## Prelid1 – PRELI domain-containing protein 1, mitochondrial in Mus musculus [Q8R107]

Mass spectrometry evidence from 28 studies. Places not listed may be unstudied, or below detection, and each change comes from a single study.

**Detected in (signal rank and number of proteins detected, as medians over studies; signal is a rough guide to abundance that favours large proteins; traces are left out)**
  lens fiber cells: rank 930 of 2300 (1 study)
  T-cell blasts: rank 1700 of 4100 (1 study)
  lens: rank 1600 of 3100 (2 studies, 1500 to 1600)
  brown adipose tissue: rank 2900 of 7900 (1 study)
  liver-recruited macrophages: rank 2200 of 4600 (1 study)
  E0771 cells: rank 2800 of 6000 (1 study)
  ML-1 cells: rank 3500 of 7000 (1 study)
  brain: rank 4000 of 7600 (2 studies, 1700 to 6300)
  spinal cord macrophages: rank 4600 of 8400 (1 study)
  Th2 cells: rank 4400 of 7200 (1 study)
  bone marrow-derived macrophages: rank 4900 of 7800 (1 study)
  subcutaneous adipose tissue: rank 5400 of 8700 (1 study)
  primary neurons: rank 5700 of 9200 (1 study)
  IMG microglial cells: rank 5500 of 8300 (1 study)
  embryonic fibroblasts: rank 5700 of 8500 (2 studies, 5500 to 6000)
  visceral adipose tissue: rank 6000 of 8700 (1 study)
  cortical neurons: rank 6000 of 8600 (1 study)

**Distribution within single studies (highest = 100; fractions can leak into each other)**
  fractions of 4T1 cells: blebbisomes 100, motile vesicles 43, 2800 g pellet 29, large extracellular vesicles 15, down to small extracellular vesicles 3

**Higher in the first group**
  Compound 27 Elovl1 inhibitor (5 days) vs vehicle — cytoplasmic fraction of bone marrow cells from INR leukemic mice co-cultured with bone marrow endothelial cells — 1.7x (n=3)
  Compound 27 Elovl1 inhibitor (7 days) vs vehicle — membrane fraction of bone marrow cells from INR leukemic mice co-cultured with bone marrow endothelial cells — 2x (n=3)
  Acly shRNA knockdown vs control — mouse C3H10T1/2 cells — 2x (n=3)
  CD3/CD28 activation for 24 h vs non-stimulated, empty vector — primary CD4+ T cells from mice transduced with an empty vector — 1.6x (n=4)
  CD3/CD28 activation for 48 h vs non-stimulated, empty vector — primary CD4+ T cells from mice transduced with an empty vector — 1.8x (n=4)
  CD3/CD28 stimulation for 48 h vs not stimulated, Foxk1 knockout — CD8+ T cells from wild-type mice — quantified only in KO 48 h (n=4)

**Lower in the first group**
  midostaurin (100 nM, 24 h) vs untreated — subcellular fractions of mouse Ba/F3 cells expressing FLT3-ITD in the juxtamembrane domain — quantified only in JMD F2 untreated (n=3)
  Usp30 knockout vs wild type, IL-2 maintained — in vitro activated cytotoxic T lymphocytes from mouse, maintained in IL-2 — 1.7x (n=4)
  cycloheximide vs none, during 4.5 h anti-CD3 restimulation, Usp30 knockout — in vitro activated cytotoxic T lymphocytes from mouse, maintained in IL-2 — 3.1x (n=4)
  200 nM halofuginone (5 h) vs untreated, in eIF2α S/S cells — mouse embryonic fibroblasts with wild-type eIF2α (S/S) — 2x (n=2)
  200 nM halofuginone (5 h) vs untreated, in eIF2α A/A cells — mouse embryonic fibroblasts with non-phosphorylatable eIF2α (S51A, A/A) — 2x (n=2)
  72 h of epiblast-like cell induction vs untreated — mouse embryonic stem cells (E14TG2a) differentiated towards epiblast-like cells — quantified only in 0 min (n=4)
  liver-specific Uox knockout vs control — kidney of mice with hepatocyte-specific Uox deletion and control mice — 2.1x (n=6)
  tetrathiomolybdate (48 h) vs untreated — mouse EO771.ML1 mammary tumour cells — 1.4x